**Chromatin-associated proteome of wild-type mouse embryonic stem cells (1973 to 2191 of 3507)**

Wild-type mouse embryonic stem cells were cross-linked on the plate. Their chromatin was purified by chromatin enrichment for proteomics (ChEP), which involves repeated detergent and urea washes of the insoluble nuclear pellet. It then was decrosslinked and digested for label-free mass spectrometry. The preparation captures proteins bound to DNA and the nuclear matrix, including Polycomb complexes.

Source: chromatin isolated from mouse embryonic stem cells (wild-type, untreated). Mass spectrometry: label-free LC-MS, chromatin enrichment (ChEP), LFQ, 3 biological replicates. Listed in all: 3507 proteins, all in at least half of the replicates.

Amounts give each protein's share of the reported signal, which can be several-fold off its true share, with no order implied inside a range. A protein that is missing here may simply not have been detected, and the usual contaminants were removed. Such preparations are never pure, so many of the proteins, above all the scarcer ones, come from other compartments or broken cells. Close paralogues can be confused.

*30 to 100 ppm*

| symbol | protein id | protein |
| --- | --- | --- |
| Aar2 | Q9D2V5 | Protein AAR2 homolog |
| Abcc4 | E9Q236 | ATP-binding cassette sub-family C member 4 |
| Acot7 | Q91V12 | Cytosolic acyl coenzyme A thioester hydrolase |
| Actr1b | Q8R5C5 | Beta-centractin |
| Actr3 | Q99JY9 | Actin-related protein 3 |
| Adat2 | Q6P6J0 | tRNA-specific adenosine deaminase 2 |
| Aip | O08915 | AH receptor-interacting protein |
| Anapc5 | Q8BTZ4 | Anaphase-promoting complex subunit 5 |
| Ankrd10 | Q99LW0 | Ankyrin repeat domain-containing protein 10 |
| Apoe | P08226 | Apolipoprotein E |
| Arf4 | P61750 | ADP-ribosylation factor 4 |
| Arih2 | Q9Z1K6 | E3 ubiquitin-protein ligase ARIH2 |
| Atp13a1 | Q9EPE9 | Endoplasmic reticulum transmembrane helix translocase |
| Atp5f1a | Q03265 | ATP synthase F(1) complex subunit alpha, mitochondrial |
| Atrip | Q8BMG1 | ATR-interacting protein |
| Bap1 | Q99PU7 | Ubiquitin carboxyl-terminal hydrolase BAP1 |
| Bax | Q07813 | Apoptosis regulator BAX |
| Birc5 | O70201 | Baculoviral IAP repeat-containing protein 5 |
| Brpf1 | B2RRD7 | Peregrin |
| Brpf3 | B2KF05 | Bromodomain and PHD finger-containing protein 3 |
| Btf3 | Q64152 | Transcription factor BTF3 |
| Bub1b | Q9Z1S0 | Mitotic checkpoint serine/threonine-protein kinase BUB1 beta |
| Cabin1 | G3X8Q1 | Calcineurin-binding protein cabin-1 |
| Casp8ap2 | Q9WUF3 | CASP8-associated protein 2 |
| Ccdc6 | D3YZP9 | Coiled-coil domain-containing protein 6 |
| Ccdc77 | Q9CZH8 | Coiled-coil domain-containing protein 77 |
| Cdc42bpb | Q7TT50 | Serine/threonine-protein kinase MRCK beta |
| Cdk5rap2 | Q8K389 | CDK5 regulatory subunit-associated protein 2 |
| Cenpe | Q6RT24 | Centromere-associated protein E |
| Cenpq | Q9CPQ5 | Centromere protein Q |
| Cenpt | Q3TJM4 | Centromere protein T |
| Cep55 | Q8BT07 | Centrosomal protein of 55 kDa |
| Cfap20 | Q8BTU1 | Cilia- and flagella-associated protein 20 |
| Chd9 | Q8BYH8 | Chromodomain-helicase-DNA-binding protein 9 |
| Cip2a | Q8BWY9 | Protein CIP2A |
| Cir1 | Q9DA19 | Corepressor interacting with RBPJ 1 |
| Cks2 | P56390 | Cyclin-dependent kinases regulatory subunit 2 |
| Clk3 | O35492 | Dual specificity protein kinase CLK3 |
| Cog1 | Q9Z160 | Conserved oligomeric Golgi complex subunit 1 |
| Crabp1 | P62965 | Cellular retinoic acid-binding protein 1 |
| Cryz | P47199 | Quinone oxidoreductase |
| Csrp1 | P97315 | Cysteine and glycine-rich protein 1 |
| Cth | Q8VCN5 | Cystathionine gamma-lyase |
| Cttn | Q60598 | Src substrate cortactin |
| Czib | Q8BHG2 | CXXC motif containing zinc binding protein |
| Ddx3y | Q62095 | ATP-dependent RNA helicase DDX3Y |
| Diaph1 | O08808 | Protein diaphanous homolog 1 |
| Dnajc13 | G3X922 | DnaJ heat shock protein family (Hsp40) member C13 |
| Dnajc2 | P54103 | DnaJ homolog subfamily C member 2 |
| Dnm2 | P39054 | Dynamin-2 |
| Dot1l | Q6XZL8 | Histone-lysine N-methyltransferase, H3 lysine-79 specific |
| Dpp3 | Q99KK7 | Dipeptidyl peptidase 3 |
| Drap1 | Q9D6N5 | Dr1-associated corepressor |
| Dync1li1 | Q8R1Q8 | Cytoplasmic dynein 1 light intermediate chain 1 |
| Edf1 | Q9JMG1 | Endothelial differentiation-related factor 1 |
| Eif3m | Q99JX4 | Eukaryotic translation initiation factor 3 subunit M |
| Eif5b | Q05D44 | Eukaryotic translation initiation factor 5B |
| Erc1 | Q99MI1 | ELKS/Rab6-interacting/CAST family member 1 |
| Eya3 | P97480 | Protein phosphatase EYA3 |
| Fam111a | Q9D2L9 | Serine protease FAM111A |
| Fam133b | Q9CVI2 | Protein FAM133B |
| Fbll1 | Q80WS3 | RNA 2'-O-methyltransferase FBLL1 |
| Fbxo38 | Q8BMI0 | F-box only protein 38 |
| Foxk2 | Q3UCQ1 | Forkhead box protein K2 |
| Gab1 | Q9QYY0 | GRB2-associated-binding protein 1 |
| Galk2 | Q68FH4 | N-acetylgalactosamine kinase |
| Gins4 | Q99LZ3 | DNA replication complex GINS protein SLD5 |
| Gnb1 | P62874 | Guanine nucleotide-binding protein G(I)/G(S)/G(T) subunit beta-1 |
| Gnpnat1 | Q9JK38 | Glucosamine 6-phosphate N-acetyltransferase |
| Gpkow | Q56A08 | G-patch domain and KOW motifs-containing protein |
| Hars1 | Q61035 | Histidine--tRNA ligase, cytoplasmic |
| Hdac3 | O88895 | Histone deacetylase 3 |
| Hic2 | Q9JLZ6 | Hypermethylated in cancer 2 protein |
| Hsf2bp | Q9D4G2 | Heat shock factor 2-binding protein |
| Ilk | O55222 | Scaffold protein ILK |
| Impa2 | Q91UZ5 | Inositol monophosphatase 2 |
| Impact | O55091 | Protein IMPACT |
| Kdm4b | Q91VY5 | Lysine-specific demethylase 4B |
| Kdm5a | Q3UXZ9 | Lysine-specific demethylase 5A |
| Kif18b | Q6PFD6 | Kinesin-like protein KIF18B |
| Klf12 | O35738 | Krueppel-like factor 12 |
| Lamb1 | P02469 | Laminin subunit beta-1 |
| Lire1 | P11260 | LINE-1 retrotransposable element ORF1 protein |
| Lypla1 | P97823 | Acyl-protein thioesterase 1 |
| Mapk14 | P47811 | Mitogen-activated protein kinase 14 |
| Meaf6 | Q2VPQ9 | Chromatin modification-related protein MEAF6 |
| Med20 | Q9R0X0 | Mediator of RNA polymerase II transcription subunit 20 |
| Med25 | Q8VCB2 | Mediator of RNA polymerase II transcription subunit 25 |
| Metap1 | Q8BP48 | Methionine aminopeptidase 1 |
| Mettl14 | Q3UIK4 | N(6)-adenosine-methyltransferase non-catalytic subunit METTL14 |
| Mia3 | Q8BI84 | Transport and Golgi organization protein 1 homolog |
| Mlf2 | Q99KX1 | Myeloid leukemia factor 2 |
| Mllt10 | O54826 | Protein AF-10 |
| Mms22l | B1AUR6 | Protein MMS22-like |
| Mmtag2 | Q99LX5 | Multiple myeloma tumor-associated protein 2 homolog |
| Mnd1 | Q8K396 | Meiotic nuclear division protein 1 homolog |
| Msantd2 | Q6NZR2 | Myb/SANT-like DNA-binding domain-containing protein 2 |
| Msto1 | Q2YDW2 | Protein misato homolog 1 |
| Mtpn | P62774 | Myotrophin |
| Ncaph2 | Q8BSP2 | Condensin-2 complex subunit H2 |
| Nid2 | O88322 | Nidogen-2 |
| Nit2 | Q9JHW2 | Omega-amidase NIT2 |
| Nsmce2 | Q91VT1 | E3 SUMO-protein ligase NSE2 |
| Ogfod1 | Q3U0K8 | Prolyl 3-hydroxylase OGFOD1 |
| Oxsr1 | Q6P9R2 | Serine/threonine-protein kinase OSR1 |
| Pak2 | Q8CIN4 | Serine/threonine-protein kinase PAK 2 |
| Parvb | Q9ES46 | Beta-parvin |
| Pbk | Q9JJ78 | Lymphokine-activated killer T-cell-originated protein kinase |
| Pcgf2 | P23798 | Polycomb group RING finger protein 2 |
| Pcif1 | P59114 | mRNA (2'-O-methyladenosine-N(6)-)-methyltransferase |
| Pclaf | Q9CQX4 | PCNA-associated factor |
| Pcyt1a | P49586 | Choline-phosphate cytidylyltransferase A |
| Pdcl3 | Q8BVF2 | Phosducin-like protein 3 |
| Pfdn1 | Q9CWM4 | Prefoldin subunit 1 |
| Pfdn5 | Q9WU28 | Prefoldin subunit 5 |
| Pgp | Q8CHP8 | Glycerol-3-phosphate phosphatase |
| Pkn2 | Q8BWW9 | Serine/threonine-protein kinase N2 |
| Pms2 | P54279 | Mismatch repair endonuclease PMS2 |
| Polr3c | Q9D483 | DNA-directed RNA polymerase III subunit RPC3 |
| Polr3d | Q91WD1 | DNA-directed RNA polymerase III subunit RPC4 |
| Ppfia1 | B2RXW8 | Ppfia1 protein |
| Ppm1a | P49443 | Protein phosphatase 1A |
| Ppp6r3 | Q922D4 | Serine/threonine-protein phosphatase 6 regulatory subunit 3 |
| Proser1 | Q5PRE5 | Proline and serine-rich protein 1 |
| Prpf18 | Q8BM39 | Pre-mRNA-splicing factor 18 |
| Prune1 | Q8BIW1 | Exopolyphosphatase PRUNE1 |
| Psph | Q99LS3 | Phosphoserine phosphatase |
| Ptpn23 | Q6PB44 | Tyrosine-protein phosphatase non-receptor type 23 |
| Pus10 | Q9D3U0 | tRNA pseudouridine synthase Pus10 |
| Rab5c | P35278 | Ras-related protein Rab-5C |
| Rbis | Q0VG62 | Ribosomal biogenesis factor |
| Rbmx2 | Q8R0F5 | RNA-binding motif protein, X-linked 2 |
| Rlim | Q9WTV7 | E3 ubiquitin-protein ligase RLIM |
| Rpl35a | O55142 | Large ribosomal subunit protein eL33 |
| Rpl38 | Q9JJI8 | Large ribosomal subunit protein eL38 |
| Rplp0 | P14869 | Large ribosomal subunit protein uL10 |
| Rps15a | P62245 | Small ribosomal subunit protein uS8 |
| Rps19 | Q9CZX8 | Small ribosomal subunit protein eS19 |
| Rsu1 | Q01730 | Ras suppressor protein 1 |
| Samd1 | D3YXK1 | Sterile alpha motif domain-containing protein 1 |
| Scfd1 | Q8BRF7 | Sec1 family domain-containing protein 1 |
| Sec61a1 | P61620 | Protein transport protein Sec61 subunit alpha isoform 1 |
| Setd5 | Q5XJV7 | Histone-lysine N-methyltransferase SETD5 |
| Sf1 | F6SRV1 | Splicing factor 1 |
| Sf3b5 | Q923D4 | Splicing factor 3B subunit 5 |
| Sgo1 | Q9CXH7 | Shugoshin 1 |
| Sgpl1 | Q8R0X7 | Sphingosine-1-phosphate lyase 1 |
| Sh3gl1 | Q62419 | Endophilin-A2 |
| Shcbp1 | Q9Z179 | SHC SH2 domain-binding protein 1 |
| Sirt6 | P59941 | NAD-dependent protein deacylase sirtuin-6 |
| Smad2 | Q62432 | Mothers against decapentaplegic homolog 2 |
| Smad4 | P97471 | Mothers against decapentaplegic homolog 4 |
| Snrpg | P62309 | Small nuclear ribonucleoprotein G |
| Snx2 | Q9CWK8 | Sorting nexin-2 |
| Snx3 | O70492 | Sorting nexin-3 |
| Sp2 | Q9D2H6 | Transcription factor Sp2 |
| Srcap | E9Q9V7 | Snf2-related CREBBP activator protein |
| Ss18 | Q62280 | Protein SSXT |
| Steep1 | Q8VDP2 | STING ER exit protein |
| Stxbp2 | Q64324 | Syntaxin-binding protein 2 |
| Swi5 | Q8K3D3 | DNA repair protein SWI5 homolog |
| Syne2 | Q6ZWQ0 | Nesprin-2 |
| Taf1a | P97357 | TATA box-binding protein-associated factor RNA polymerase I subunit A |
| Taf1b | P97358 | TATA box-binding protein-associated factor RNA polymerase I subunit B |
| Tdh | Q8K3F7 | L-threonine 3-dehydrogenase, mitochondrial |
| Tead1 | P30051 | Transcriptional enhancer factor TEF-1 |
| Tfap4 | Q9JIZ5 | Activator protein 4 |
| Tgif1 | P70284 | Homeobox protein TGIF1 |
| Tiprl | Q8BH58 | TIP41-like protein |
| Tlk1 | Q8C0V0 | Serine/threonine-protein kinase tousled-like 1 |
| Top3a | O70157 | DNA topoisomerase 3-alpha |
| Topors | Q80Z37 | E3 ubiquitin-protein ligase Topors |
| Tpd52l2 | Q9CYZ2 | Tumor protein D54 |
| Traip | Q8VIG6 | E3 ubiquitin-protein ligase TRAIP |
| Trmt10a | Q8C1Z8 | tRNA methyltransferase 10 homolog A |
| Trmt5 | Q9D0C4 | tRNA (guanine(37)-N(1))-methyltransferase |
| Trmt6 | Q8CE96 | tRNA (adenine(58)-N(1))-methyltransferase non-catalytic subunit TRM6 |
| Trub1 | Q8C0D0 | Pseudouridylate synthase TRUB1 |
| Tsen34 | Q8BMZ5 | tRNA-splicing endonuclease subunit Sen34 |
| Ttf1 | Q62187 | Transcription termination factor 1 |
| Ttll12 | Q3UDE2 | Tubulin--tyrosine ligase-like protein 12 |
| Twf1 | Q91YR1 | Twinfilin-1 |
| Txlna | Q6PAM1 | Alpha-taxilin |
| Ubp1 | Q811S7 | Upstream-binding protein 1 |
| Uck2 | Q99PM9 | Uridine-cytidine kinase 2 |
| Uimc1 | Q5U5Q9 | BRCA1-A complex subunit RAP80 |
| Usp1 | Q8BJQ2 | Ubiquitin carboxyl-terminal hydrolase 1 |
| Usp11 | Q99K46 | Ubiquitin carboxyl-terminal hydrolase 11 |
| Usp19 | Q3UJD6 | Ubiquitin carboxyl-terminal hydrolase 19 |
| Wdr48 | Q8BH57 | WD repeat-containing protein 48 |
| Wdr83 | Q9DAJ4 | WD repeat domain-containing protein 83 |
| Xpo6 | Q924Z6 | Exportin-6 |
| Zbtb10 | E9Q8X5 | Zinc finger and BTB domain containing 10 |
| Zc3h8 | Q9JJ48 | Zinc finger CCCH domain-containing protein 8 |
| Zcchc7 | B1AX39 | Zinc finger CCHC domain-containing protein 7 |
| Zcchc9 | Q8R1J3 | Zinc finger CCHC domain-containing protein 9 |
| Zfp646 | Q6NV66 | Zinc finger protein 646 |
| Zfp97 | F6X1S3 |  |
| Zfx | P17012 | Zinc finger X-chromosomal protein |
| Znf143 | O70230 | Zinc finger protein 143 |
| Znf24 | Q91VN1 | Zinc finger protein 24 |
| Znf428 | Q8C1M2 | Zinc finger protein 428 |
| Znf687 | Q9D2D7 | Zinc finger protein 687 |
| Zw10 | O54692 | Centromere/kinetochore protein zw10 homolog |

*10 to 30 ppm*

| symbol | accession | description |
| --- | --- | --- |
| Acsl3 | Q9CZW4 | Fatty acid CoA ligase Acsl3 |
| Asf1b | Q9DAP7 | Histone chaperone ASF1B |
| Col18a1 | P39061 | Collagen alpha-1(XVIII) chain |
| Eri1 | Q7TMF2 | 3'-5' exoribonuclease 1 |
| Fabp3 | P11404 | Fatty acid-binding protein, heart |
| Lsm14a | Q8K2F8 | Protein LSM14 homolog A |
| Nubp2 | Q9R061 | Cytosolic Fe-S cluster assembly factor NUBP2 |
| Nup42 | E9QL43 | Nucleoporin NUP42 |
| Polb | Q8K409 | DNA polymerase beta |
| Rad54b | Q6PFE3 | DNA repair and recombination protein RAD54B |
| Taf3 | Q5HZG4 | Transcription initiation factor TFIID subunit 3 |
| Tmem201 | A2A8U2 | Transmembrane protein 201 |
| Uba3 | Q8C878 | NEDD8-activating enzyme E1 catalytic subunit |
| Vps36 | Q91XD6 | Vacuolar protein-sorting-associated protein 36 |
| Zfp459 | Q8BZ17 | Zinc finger protein 459 |